# Chlorocebus sabaeus Cytokine receptor like factor 3 (CRLF3)

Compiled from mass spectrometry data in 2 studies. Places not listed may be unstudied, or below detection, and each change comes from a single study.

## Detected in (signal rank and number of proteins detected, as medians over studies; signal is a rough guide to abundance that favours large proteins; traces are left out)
  Vero E6 cells (Chlorocebus sabaeus with Severe acute respiratory syndrome coronavirus 2) | no. 3100 of 6100 (1 study)
  Vero E6 cells | no. 3200 of 6100 (1 study)
  COS-7 cells | no. 4500 of 7900 (1 study)